# H1-0 Histone H1.0, Mus musculus [P10922] (entries 1 to 266 of 533)

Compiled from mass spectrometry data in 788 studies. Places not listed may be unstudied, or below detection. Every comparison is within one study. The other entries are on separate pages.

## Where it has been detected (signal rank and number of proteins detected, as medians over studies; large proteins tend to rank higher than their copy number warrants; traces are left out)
* kidney glomerulus — #7 of 8800 (1 study)
* splenic red pulp macrophages — #26 of 6400 (1 study)
* glomerular endothelial cells — #25 of 4000 (1 study)
* glomerulus — #31 of 4200 (5 studies, 10 to 76)
* cultured microglia — #42 of 7000 (1 study)
* nucleus pulposus — #34 of 4300 (1 study)
* peritoneal macrophages — #50 of 6800 (1 study)
* circle of Willis — #42 of 4000 (1 study)
* glomeruli — #68 of 9700 (1 study)
* mesangial cells — #43 of 3500 (1 study)
* inhibitory forebrain neurons — #47 of 3800 (1 study)
* heart endothelial cells — #26 of 820 (1 study)
* Paneth cells (Mus musculus with Salmonella enterica) — #69 of 4600 (1 study)
* cortical GFP-negative cells — #64 of 3900 (2 studies, 35 to 94)
* cerebellum — #62 of 3600 (11 studies, middle half 52 to 210)
* prostate — #61 of 3100 (2 studies, 52 to 70)
* kidney cortex — #47 of 1800 (1 study)
* liver sinusoidal endothelial cells — #92 of 6500 (1 study)
* stomach — #100 of 7700 (3 studies, 95 to 310)
* cortical thymic epithelial cells — #64 of 2900 (1 study)
* neural retina — #94 of 6200 (2 studies, 66 to 120)
* BMA3.1A7 cells — #95 of 5500 (1 study)
* muscle-tendon junction — #80 of 3400 (1 study)
* Paneth cells — #98 of 4600 (1 study)
* abscess interface (Mus musculus with Staphylococcus aureus) — #68 of 2200 (1 study)
* dorsal root ganglion — #140 of 7900 (3 studies, 58 to 1300)
* pancreas — #130 of 7400 (2 studies, 98 to 170)
* pancreatic cancer organoids — #120 of 5100 (1 study)
* olfactory bulb — #120 of 5200 (2 studies, 51 to 190)
* cortical projection neurons — #64 of 1400 (1 study)
* mast cells — #140 of 6600 (1 study)
* kidney abscess (Mus musculus with Staphylococcus aureus) — #78 of 2100 (1 study)
* Neuro-2a cells — #120 of 5200 (4 studies, 43 to 550)
* kidney tubules — #140 of 6100 (2 studies, 95 to 180)
* sciatic nerve — #150 of 6700 (4 studies, 100 to 480)
* skeletal muscle endothelial cells — #51 of 810 (1 study)
* lung endothelial cells — #54 of 900 (1 study)
* lung — #140 of 5400 (20 studies, middle half 66 to 520)
* cancer-associated fibroblasts — #140 of 5500 (1 study)
* blood basophils — #120 of 3700 (1 study)
* pancreatic islets — #150 of 5700 (6 studies, 70 to 720)
* brain endothelial cells — #110 of 3100 (7 studies, 7 to 300)
* tendon — #90 of 1900 (2 studies, 50 to 130)
* large intestine — #180 of 7300 (1 study)
* liver-recruited macrophages — #140 of 4600 (1 study)
* colon enterocytes — #82 of 1500 (1 study)
* cone photoreceptors — #71 of 1100 (1 study)
* gastric epithelial cells — #140 of 4400 (1 study)
* cerebral microvessels — #100 of 2300 (1 study)
* microglia — #170 of 6000 (9 studies, middle half 57 to 280)
* colon absorptive progenitor cells — #94 of 1600 (1 study)
* intestinal epithelial cells — #200 of 7300 (1 study)
* colon crypt stem cells — #97 of 1600 (1 study)
* adipose tissue — #200 of 6500 (1 study)
* MEF cells — #180 of 5100 (1 study)
* thoracic aorta — #160 of 4400 (2 studies, 120 to 210)
* paw skin — #210 of 6900 (2 studies, 140 to 280)
* cecum — #160 of 4200 (1 study)
* colon secretory progenitor cells — #87 of 1100 (1 study)
* gonadal adipose tissue — #210 of 6400 (1 study)
* ear dermis — #120 of 2000 (1 study)
* mIMCD-3 cells — #190 of 5100 (2 studies, 150 to 230)
* dentate gyrus granule cell layer — #170 of 3700 (1 study)
* E0771 cells — #220 of 6000 (1 study)
* forebrain excitatory neurons — #200 of 4700 (1 study)
* aortic root — #150 of 2400 (1 study)
* thymus — #270 of 7900 (2 studies, 220 to 330)
* J774A.1 cells — #240 of 5900 (1 study)
* EpH4 cells — #130 of 1800 (1 study)
* colon tuft cells — #95 of 830 (1 study)
* cornea — #110 of 1000 (2 studies, 90 to 120)
* subcutaneous white adipose tissue — #270 of 6100 (3 studies, 230 to 1000)
* spinal cord macrophages — #320 of 8400 (1 study)
* γδT17 cells — #280 of 6100 (1 study)
* pancreatic epithelial cells — #260 of 5400 (1 study)
* RIL-175 cells — #160 of 1900 (1 study)
* submandibular gland — #220 of 3900 (1 study)
* skeletal muscle fibers — #140 of 1500 (3 studies, 71 to 830)
* kidney — #260 of 5200 (24 studies, middle half 170 to 740)
* muscle stem cells — #280 of 5900 (2 studies, 4 to 550)
* distal colon — #280 of 6000 (1 study)
* rod photoreceptors — #120 of 1100 (1 study)
* cecal submucosal edema — #160 of 2100 (1 study)
* superior mesenteric artery — #180 of 2400 (1 study)
* right atrium — #270 of 5500 (2 studies, 210 to 340)
* proximal colon — #280 of 5900 (1 study)
* urinary catheter (Mus musculus with Enterococcus faecalis) — #43 of 140 (1 study)
* small intestine — #290 of 6000 (2 studies, 220 to 360)
* gonadal white adipocytes — #330 of 7600 (1 study)
* MutuDC cells — #310 of 6400 (1 study)
* hematopoietic stem cells — #150 of 1500 (3 studies, 25 to 460)
* pancreatic cancer cells — #330 of 7100 (1 study)
* reprogrammed hepatocytes — #240 of 3800 (1 study)
* left atrium — #290 of 5300 (2 studies, 210 to 370)
* skin — #220 of 2600 (4 studies, 140 to 920)
* forearm bone — #340 of 6400 (1 study)
* aorta — #220 of 2800 (6 studies, 180 to 1300)
* Pfa1 cells — #270 of 4100 (1 study)
* primary neurons — #410 of 9200 (1 study)
* RAW264.7 cells — #300 of 4900 (5 studies, 210 to 610)
* left ventricle — #310 of 4700 (6 studies, 230 to 980)
* soleus muscle — #300 of 4200 (7 studies, 230 to 1300)
* brown adipose tissue — #300 of 4300 (11 studies, middle half 220 to 330)
* colonic mucus — #180 of 1500 (1 study)
* ileum — #280 of 3600 (2 studies, 200 to 370)
* AML12 cells — #300 of 4100 (3 studies, 260 to 860)
* epididymal white adipose tissue — #330 of 4600 (4 studies, 170 to 1800)
* colon epithelium (Mus musculus with Citrobacter rodentium) — #390 of 6300 (1 study)
* back skin dermis — #210 of 1900 (1 study)
* extensor digitorum longus muscle — #290 of 3400 (2 studies, 230 to 350)
* calvaria — #340 of 4600 (1 study)
* colon — #310 of 3700 (10 studies, middle half 210 to 420)
* intestinal organoids — #340 of 4600 (3 studies, 230 to 690)
* intestinal dendritic cells — #120 of 580 (1 study)
* skeletal muscle — #290 of 3200 (17 studies, middle half 210 to 460)
* middle cerebral artery — #170 of 1100 (1 study)
* fibroblasts — #420 of 6400 (2 studies, 310 to 520)
* lung tumor-derived cells — #220 of 1800 (1 study)
* spinal cord stem cell cultures — #370 of 4900 (1 study)
* peritoneal mast cells — #360 of 4700 (1 study)
* cornea (Mus musculus with Homo sapiens) — #160 of 830 (1 study)
* small intestine epithelium — #360 of 4200 (2 studies, 160 to 550)
* posterior presomitic mesoderm — #470 of 7400 (1 study)
* NIH-3T3 cells — #370 of 4300 (9 studies, middle half 260 to 560)
* right ventricle — #400 of 4800 (4 studies, 260 to 640)
* pelvis — #450 of 6100 (1 study)
* alveolar type 2 cells — #350 of 3700 (1 study)
* motor cortex — #260 of 2100 (1 study)
* heart — #340 of 3400 (35 studies, middle half 290 to 590)
* MIN6 cells — #440 of 5600 (2 studies, 290 to 590)
* hematopoietic progenitor cells — #480 of 6600 (1 study)
* Hepa 1-6 cells — #520 of 7800 (1 study)
* femur — #370 of 3700 (2 studies, 320 to 410)
* flexor digitorum brevis muscle — #250 of 1700 (1 study)
* hepatocytes — #440 of 5300 (4 studies, 140 to 790)
* spleen — #520 of 7000 (10 studies, middle half 320 to 1200)
* immortalized bone marrow-derived macrophages — #370 of 3500 (3 studies, 320 to 950)
* brainstem — #440 of 5000 (2 studies, 240 to 640)
* CD4+ T cells — #520 of 6600 (8 studies, middle half 350 to 1300)
* ileum (Mus musculus with Schistosoma mansoni) — #210 of 1100 (1 study)
* anterior presomitic mesoderm — #560 of 7500 (1 study)
* forebrain — #440 of 4700 (2 studies, 220 to 660)
* visceral adipose tissue — #520 of 6300 (2 studies, 210 to 820)
* LM3 cells — #500 of 5800 (1 study)
* retina — #370 of 3100 (15 studies, middle half 120 to 770)
* 3T3-L1 adipocytes — #370 of 3000 (1 study)
* peritoneal exudate cells — #470 of 4700 (1 study)
* ovary — #570 of 6900 (2 studies, 190 to 950)
* jejunum — #470 of 4500 (4 studies, 160 to 1600)
* intestinal crypts — #430 of 3800 (2 studies, 67 to 790)
* tenocytes — #560 of 6200 (1 study)
* small mesenteric artery — #240 of 1100 (1 study)
* kidney (Mus musculus with Mouse kidney parvovirus) — #330 of 2100 (1 study)
* periodontal ligament — #160 of 500 (1 study)
* liver endothelial cells — #470 of 4100 (1 study)
* spinal cord — #420 of 3300 (6 studies, 160 to 520)
* quadriceps muscle — #410 of 3100 (3 studies, 380 to 1400)
* bEnd.3 cells — #560 of 5300 (2 studies, 500 to 610)
* hippocampal CA pyramidal cell layer — #470 of 3800 (1 study)
* kidney medullary cells — #500 of 4200 (1 study)
* frontal cortex — #570 of 5400 (2 studies, 400 to 740)
* tibialis anterior muscle — #350 of 2000 (3 studies, 180 to 350)
* muscle — #470 of 3500 (2 studies, 390 to 550)
* embryonic cerebral cortex — #630 of 6200 (2 studies, 510 to 750)
* fetal liver HSPCs — #490 of 3800 (1 study)
* lung tumor — #570 of 5000 (2 studies, 510 to 630)
* liver — #560 of 4800 (85 studies, middle half 380 to 1000)
* C2C12 cells — #630 of 6100 (2 studies, 420 to 840)
* lineage-negative bone marrow cells — #520 of 4000 (1 study)
* MC3T3 cells — #180 of 480 (1 study)
* cardiac endothelial cells — #390 of 2100 (1 study)
* induced regulatory T cells — #520 of 3800 (1 study)
* colon epithelial cells — #580 of 4700 (5 studies, 110 to 1300)
* somites — #740 of 7500 (1 study)
* gastrocnemius muscle — #470 of 3100 (6 studies, 160 to 1800)
* CLU177 cells — #560 of 4100 (1 study)
* bone marrow-derived dendritic cells (Mus musculus with Murine coronavirus) — #440 of 2600 (1 study)
* pancreatic beta cells — #450 of 2700 (2 studies, 260 to 650)
* heart left ventricle — #520 of 3500 (6 studies, 180 to 1100)
* leukemia stem cells — #680 of 6100 (2 studies, 560 to 810)
* cortical neurons — #620 of 4900 (9 studies, middle half 300 to 1000)
* forepaw — #530 of 3500 (1 study)
* cardiomyocytes — #380 of 1800 (3 studies, 330 to 840)
* aortic arch — #400 of 1900 (2 studies, 76 to 720)
* lymph node fibroblastic reticular cells — #480 of 2800 (1 study)
* lens — #510 of 3100 (2 studies, 350 to 670)
* Purkinje cells — #470 of 2600 (1 study)
* subcutaneous adipose tissue — #740 of 6200 (2 studies, 210 to 1300)
* brain — #690 of 5400 (39 studies, middle half 390 to 1100)
* bone marrow-derived dendritic cells — #520 of 2900 (2 studies, 430 to 620)
* colon (Mus musculus with Citrobacter rodentium) — #680 of 4700 (1 study)
* NSC-34 cells — #790 of 6300 (1 study)
* trachea — #370 of 1300 (1 study)
* preMegE bone marrow progenitors — #670 of 4200 (1 study)
* back skin — #640 of 3600 (1 study)
* cerebral cortex — #710 of 4400 (16 studies, middle half 540 to 1200)
* cortical cultures — #690 of 4200 (1 study)
* embryonic fibroblasts — #760 of 5000 (25 studies, middle half 450 to 1100)
* hepatoma cells — #1000 of 8600 (1 study)
* Hoxb8-derived macrophages — #780 of 5100 (2 studies, 770 to 780)
* hypothalamus — #840 of 6000 (7 studies, 300 to 1400)
* Y1 cells — #640 of 3400 (1 study)
* sublingual gland — #680 of 3900 (1 study)
* striatum — #750 of 4600 (10 studies, middle half 390 to 1000)
* intestine — #870 of 6000 (4 studies, 100 to 2200)
* diaphragm — #880 of 6100 (1 study)
* Pfa1 embryonic fibroblasts — #500 of 1900 (1 study)
* primary hepatocytes — #810 of 4900 (2 studies, 160 to 1500)
* B16 cells — #860 of 5600 (1 study)
* AML cells — #870 of 5600 (1 study)
* ventral tegmental area — #670 of 3200 (1 study)
* macrophages — #870 of 5500 (2 studies, 96 to 1600)
* type II pneumocytes — #480 of 1600 (1 study)
* LLC cells — #880 of 5500 (1 study)
* cortical cultures (Mus musculus with Human alphaherpesvirus 1) — #800 of 4100 (1 study)
* Ba/F3 cells — #920 of 5300 (2 studies, 710 to 1100)
* naive CD8+ T cells — #870 of 4700 (2 studies, 780 to 960)
* bone marrow-derived macrophages — #960 of 5600 (8 studies, middle half 840 to 1500)
* spermatogonia — #990 of 5900 (2 studies, 620 to 1400)
* triceps brachii muscle — #590 of 2000 (1 study)
* head — #1000 of 5800 (1 study)
* hippocampus — #890 of 4200 (38 studies, middle half 540 to 1200)
* RAW264.7 cells (Mus musculus with Streptococcus suis) — #730 of 2800 (1 study)
* T cells — #1100 of 6100 (3 studies, 760 to 1800)
* natural killer cells — #940 of 4600 (2 studies, 610 to 1300)
* primary myoblasts — #990 of 5000 (2 studies, 840 to 1100)
* seminal vesicle — #330 of 560 (1 study)
* neural stem cells — #850 of 3600 (4 studies, 790 to 1300)
* neural progenitor cells — #690 of 2400 (3 studies, 370 to 1200)
* pulmonary artery smooth muscle cells — #680 of 2200 (1 study)
* CGR8 cells — #1100 of 6000 (1 study)
* bone marrow — #760 of 2600 (5 studies, 450 to 3100)
* Hoxb8-derived neutrophils — #940 of 3900 (1 study)
* testis — #1300 of 7200 (5 studies, 700 to 2100)
* osteoclasts — #900 of 3400 (1 study)
* bone marrow monocytes — #1000 of 4100 (1 study)
* B cells — #1100 of 4700 (2 studies, 1000 to 1100)
* calvarial osteoblasts — #1100 of 4800 (1 study)
* tail tendon — #770 of 2300 (1 study)
* spinal cord neural stem cells — #1200 of 5400 (1 study)
* preosteoclasts — #1200 of 5600 (1 study)
* dentate gyrus — #990 of 3800 (2 studies, 100 to 1900)
* dorsal root ganglion macrophages — #700 of 1900 (1 study)
* cortical neurons (Mus musculus with West Nile virus) — #1100 of 4800 (1 study)
* hippocampal neurons — #1400 of 7300 (2 studies, 760 to 2100)
* cultured hippocampal neurons — #1100 of 4400 (1 study)
* prefrontal cortex — #1200 of 5100 (3 studies, 530 to 1700)
* lung neutrophils — #1100 of 4000 (2 studies, 100 to 2000)
* marginal zone B cells — #1200 of 4900 (1 study)
* splenic marginal zone B cells — #1200 of 4900 (1 study)
* cochlea — #630 of 1300 (1 study)
* CT26 cells — #800 of 2100 (1 study)
* CD8+ T cells — #1400 of 6500 (12 studies, middle half 900 to 2100)
* mixed forebrain culture — #1000 of 3300 (1 study)
* pluripotent stem cells — #1500 of 7000 (1 study)
* preCFU-E bone marrow progenitors — #1200 of 4400 (1 study)
* suprachiasmatic nucleus — #700 of 1500 (1 study)
* embryo — #1400 of 5700 (1 study)
* BV-2 cells — #1400 of 6100 (4 studies, 490 to 3200)
* spermatocytes — #1600 of 7000 (1 study)
* spleen B cells — #1400 of 5900 (2 studies, 1300 to 1600)
* cortex — #1100 of 3400 (2 studies, 720 to 1500)
* small cell lung cancer cells — #1500 of 5700 (1 study)
* astrocytes — #1600 of 6800 (2 studies, 87 to 3200)
* lens fiber cells — #960 of 2300 (1 study)
* cytotoxic T cells — #1600 of 6600 (5 studies, 1400 to 2800)